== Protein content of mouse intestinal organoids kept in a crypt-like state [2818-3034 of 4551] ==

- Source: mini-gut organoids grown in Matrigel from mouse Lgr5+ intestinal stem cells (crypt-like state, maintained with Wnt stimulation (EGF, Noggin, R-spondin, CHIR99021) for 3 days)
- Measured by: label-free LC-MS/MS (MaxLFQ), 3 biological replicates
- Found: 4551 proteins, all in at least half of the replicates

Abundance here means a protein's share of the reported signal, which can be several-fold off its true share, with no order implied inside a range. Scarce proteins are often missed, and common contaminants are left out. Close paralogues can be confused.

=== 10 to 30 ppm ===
gene	protein
Aars2	Alanine--tRNA ligase, mitochondrial
Abcb10	ATP-binding cassette sub-family B member 10, mitochondrial
Acbd5	Acyl-CoA-binding domain-containing protein 5
Agfg1	Arf-GAP domain and FG repeat-containing protein 1
Ago2	Protein argonaute-2
Akap9	A-kinase anchor protein 9
Akr1e2	1,5-anhydro-D-fructose reductase
Aldh4a1	Delta-1-pyrroline-5-carboxylate dehydrogenase, mitochondrial
Anapc1	Anaphase-promoting complex subunit 1
Ank3	Ankyrin-3
Arhgap17	Rho GTPase-activating protein 17
Arl8b	ADP-ribosylation factor-like protein 8B
Arpc5l	Actin-related protein 2/3 complex subunit 5-like protein
Ascc3	Activating signal cointegrator 1 complex subunit 3
Atp2c1	Calcium-transporting ATPase type 2C member 1
Atp6v0a2	V-type proton ATPase 116 kDa subunit a 2
B2m	Beta-2-microglobulin
Baiap2l2	BAR/IMD domain-containing adapter protein 2-like 2
Bcs1l	Mitochondrial chaperone BCS1
Bltp2	Bridge-like lipid transfer protein family member 2
Camsap3	Calmodulin-regulated spectrin-associated protein 3
Cant1	Soluble calcium-activated nucleotidase 1
Capn5	Calpain-5
Cc2d1b	Coiled-coil and C2 domain-containing protein 1B
Ccdc25	Coiled-coil domain-containing protein 25
Ccdc51	Mitochondrial potassium channel
Ccdc93	Coiled-coil domain-containing protein 93
Cdc40	Pre-mRNA-processing factor 17
Cdca8	Borealin
Chd8	Chromodomain-helicase-DNA-binding protein 8
Chid1	Chitinase domain-containing protein 1
Chmp5	Charged multivesicular body protein 5
Ckap4	Cytoskeleton-associated protein 4
Clasp1	CLIP-associating protein 1
Cldn4	Claudin-4
Cmc1	COX assembly mitochondrial protein homolog
Coa7	Cytochrome c oxidase assembly factor 7
Col4a2	Collagen alpha-2(IV) chain
Cops8	COP9 signalosome complex subunit 8
Coq3	Ubiquinone biosynthesis O-methyltransferase, mitochondrial
Cr1l	Complement component receptor 1-like protein
Csk	Tyrosine-protein kinase CSK
Cyp20a1	Cytochrome P450 20A1
Cyrib	CYFIP-related Rac1 interactor B
Dctn3	Dynactin subunit 3
Ddx41	Probable ATP-dependent RNA helicase DDX41
Degs2	Sphingolipid delta(4)-desaturase/C4-monooxygenase DES2
Dnajc9	DnaJ homolog subfamily C member 9
Dnase1	Deoxyribonuclease-1
Ears2	Nondiscriminating glutamyl-tRNA synthetase EARS2, mitochondrial
Eif4a2	Eukaryotic initiation factor 4A-II
Epha2	Ephrin type-A receptor 2
Ephx2	Bifunctional epoxide hydrolase 2
Erbin	Erbin
Exoc4	Exocyst complex component 4
Fdx1	Adrenodoxin, mitochondrial
Fhit	Bis(5'-adenosyl)-triphosphatase
Foxp4	Forkhead box protein P4
Galnt1	Polypeptide N-acetylgalactosaminyltransferase 1
Gapvd1	GTPase-activating protein and VPS9 domain-containing protein 1
Gdi1	Rab GDP dissociation inhibitor alpha
Gfer	FAD-linked sulfhydryl oxidase ALR
Gipc1	PDZ domain-containing protein GIPC1
Gk	Glycerol kinase
Gla	Alpha-galactosidase A
Gnaq	Guanine nucleotide-binding protein G(q) subunit alpha
Gns	N-acetylglucosamine-6-sulfatase
Golga4	Golgin subfamily A member 4
Gpaa1	GPI-anchor transamidase component GPAA1
Gstz1	Maleylacetoacetate isomerase
Gtf2e1	General transcription factor IIE subunit 1
Gtf2f2	General transcription factor IIF subunit 2
Gtf3c1	General transcription factor 3C polypeptide 1
Gtpbp10	GTP-binding protein 10
Hagh	Hydroxyacylglutathione hydrolase, mitochondrial
Hectd3	E3 ubiquitin-protein ligase HECTD3
Hirip3	HIRA-interacting protein 3
Htra2	Serine protease HTRA2, mitochondrial
Imp4	U3 small nucleolar ribonucleoprotein protein IMP4
Ints11	Integrator complex subunit 11
Irf6	Interferon regulatory factor 6
Iscu	Iron-sulfur cluster assembly enzyme ISCU
Isg20l2	Interferon-stimulated 20 kDa exonuclease-like 2
Itch	E3 ubiquitin-protein ligase Itchy
Itsn1	Intersectin-1
Kiaa0319l	Dyslexia-associated protein KIAA0319-like protein
Kif2c	Kinesin-like protein KIF2C
Klf5	Krueppel-like factor 5
Kri1	Protein KRI1 homolog
Lpcat4	Lysophospholipid acyltransferase LPCAT4
Lyrm4	LYR motif-containing protein 4
Lzic	Protein LZIC
Macf1	Microtubule-actin cross-linking factor 1, isoforms 1/2/3/4
Macrod1	ADP-ribose glycohydrolase MACROD1
Mak16	Protein MAK16 homolog
Map3k20	Mitogen-activated protein kinase kinase kinase 20
Mboat1	Membrane-bound glycerophospholipid O-acyltransferase 1
Mcts1/Mcts2	Malignant T-cell-amplified sequence 1
Mepce	7SK snRNA methylphosphate capping enzyme
Mettl16	RNA N(6)-adenosine-methyltransferase METTL16
Mipep	Mitochondrial intermediate peptidase
Mms19	MMS19 nucleotide excision repair protein homolog
Mpc1	Mitochondrial pyruvate carrier 1
Mrm1	rRNA methyltransferase 1, mitochondrial
Mrps12	Small ribosomal subunit protein uS12m
Mrps14	Small ribosomal subunit protein uS14m
Mrps21	Small ribosomal subunit protein bS21m
Mylk	Myosin light chain kinase, smooth muscle
Nat2	Arylamine N-acetyltransferase 2
Ndufaf1	Complex I intermediate-associated protein 30, mitochondrial
Nfib	Nuclear factor 1 B-type
Nfkb2	Nuclear factor NF-kappa-B p100 subunit
Nhlrc2	NHL repeat-containing protein 2
Nmt2	Glycylpeptide N-tetradecanoyltransferase 2
Nol10	Nucleolar protein 10
Npepl1	Probable aminopeptidase NPEPL1
Nt5c3a	Cytosolic 5'-nucleotidase 3A
Numb	Protein numb homolog
Oga	Protein O-GlcNAcase
Osgep	tRNA N6-adenosine threonylcarbamoyltransferase
Oxsm	3-oxoacyl-[acyl-carrier-protein] synthase, mitochondrial
Pard6b	Partitioning defective 6 homolog beta
Patj	InaD-like protein
Pdk3	[Pyruvate dehydrogenase (acetyl-transferring)] kinase isozyme 3, mitochondrial
Pdzd11	PDZ domain-containing protein 11
Pex13	Peroxisomal membrane protein PEX13
Pex3	Peroxisomal biogenesis factor 3
Pglyrp1	Peptidoglycan recognition protein 1
Phf10	PHD finger protein 10
Plekhf1	Pleckstrin homology domain-containing family F member 1
Poglut1	Protein O-glucosyltransferase 1
Poglut2	Protein O-glucosyltransferase 2
Pola1	DNA polymerase alpha catalytic subunit
Pola2	DNA polymerase alpha subunit B
Pom121	Nuclear envelope pore membrane protein POM 121
Ppox	Protoporphyrinogen oxidase
Ppp1r8	Nuclear inhibitor of protein phosphatase 1
Pqbp1	Polyglutamine-binding protein 1
Prpf38a	Pre-mRNA-splicing factor 38A
Psap	Prosaposin
Ptpmt1	Phosphatidylglycerophosphatase and protein-tyrosine phosphatase 1
Ptpn1	Tyrosine-protein phosphatase non-receptor type 1
Ptpn2	Tyrosine-protein phosphatase non-receptor type 2
Qrich1	Transcriptional regulator QRICH1
Qtrt1	Queuine tRNA-ribosyltransferase catalytic subunit 1
Rab32	Ras-related protein Rab-32
Rab5b	Ras-related protein Rab-5B
Rabep2	Rab GTPase-binding effector protein 2
Rbm19	Probable RNA-binding protein 19
Rfk	Riboflavin kinase
Rgs18	Regulator of G-protein signaling 18
Romo1	Reactive oxygen species modulator 1
Rpap3	RNA polymerase II-associated protein 3
Rraga/Rragb	Ras-related GTP-binding protein A
Rragc	Ras-related GTP-binding protein C
Rrp7a	Ribosomal RNA-processing protein 7 homolog A
S100a14	Protein S100-A14
Scaf8	SR-related and CTD-associated factor 8
Scrn2	Secernin-2
Sec11c	Signal peptidase complex catalytic subunit SEC11C
Setd1a	Histone-lysine N-methyltransferase SETD1A
Sfxn3	Sideroflexin-3
Sh3pxd2b	SH3 and PX domain-containing protein 2B
Sil1	Nucleotide exchange factor SIL1
Slc25a25/Slc25a23	Mitochondrial adenyl nucleotide antiporter SLC25A25
Slc2a1	Solute carrier family 2, facilitated glucose transporter member 1
Slc44a1	Choline transporter-like protein 1
Slc67a1	Solute carrier family 22 member 18
Smg1	Serine/threonine-protein kinase SMG1
Smpd2	Sphingomyelin phosphodiesterase 2
Snap29	Synaptosomal-associated protein 29
Spint1	Kunitz-type protease inhibitor 1
Spout1	28S rRNA (uridine-N(3))-methyltransferase
Ssu72	RNA polymerase II subunit A C-terminal domain phosphatase SSU72
St14	Suppressor of tumorigenicity 14 protein homolog
Stat3	Signal transducer and activator of transcription 3
Stau1	Double-stranded RNA-binding protein Staufen homolog 1
Stk3	Serine/threonine-protein kinase 3
Stk39	STE20/SPS1-related proline-alanine-rich protein kinase
Stub1	E3 ubiquitin-protein ligase CHIP
Swap70	Switch-associated protein 70
Syap1	Synapse-associated protein 1
Thoc1	THO complex subunit 1
Timm10	Mitochondrial import inner membrane translocase subunit Tim10
Timm17b	Mitochondrial import inner membrane translocase subunit Tim17-B
Timm29	Mitochondrial import inner membrane translocase subunit Tim29
Tiprl	TIP41-like protein
Tm9sf1	Transmembrane 9 superfamily member 1
Tmbim6	Bax inhibitor 1
Tmed3	Transmembrane emp24 domain-containing protein 3
Tmem209	Transmembrane protein 209
Tmem87a	Transmembrane protein 87A
Tradd	Tumor necrosis factor receptor type 1-associated DEATH domain protein
Trim2	Tripartite motif-containing protein 2
Trim33	E3 ubiquitin-protein ligase TRIM33
Trir	Telomerase RNA component interacting RNase
Trmt61a	tRNA (adenine(58)-N(1))-methyltransferase catalytic subunit TRMT61A
Tsnax	Translin-associated protein X
Ttc9c	Tetratricopeptide repeat protein 9C
Txn2	Thioredoxin, mitochondrial
Ube3c	Ubiquitin-protein ligase E3C
Ube4b	Ubiquitin conjugation factor E4 B
Ubfd1	Ubiquitin domain-containing protein UBFD1
Ubl4a	Ubiquitin-like protein 4A
Ufd1	Ubiquitin recognition factor in ER-associated degradation protein 1
Vcpip1	Deubiquitinating protein VCPIP1
Vps35l	VPS35 endosomal protein-sorting factor-like
Vps36	Vacuolar protein-sorting-associated protein 36
Vti1b	Vesicle transport through interaction with t-SNAREs homolog 1B
Vwa5a	von Willebrand factor A domain-containing protein 5A
Wdhd1	WD repeat and HMG-box DNA-binding protein 1
Wdr33	pre-mRNA 3' end processing protein WDR33
Xpo4	Exportin-4
Xrcc1	DNA repair protein XRCC1
Yipf5	Protein YIPF5
Zpr1	Zinc finger protein ZPR1
Zranb2	Zinc finger Ran-binding domain-containing protein 2